**TG 18:3_34:4**

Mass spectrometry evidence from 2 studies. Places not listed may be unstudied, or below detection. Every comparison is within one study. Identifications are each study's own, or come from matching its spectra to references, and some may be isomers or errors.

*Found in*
- liver (Mus musculus); 1 study
- liver tumor (Mus musculus); 1 study

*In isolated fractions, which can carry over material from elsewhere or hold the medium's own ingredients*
- SH-SY5Y cells, endolysosomes (Homo sapiens); 1 study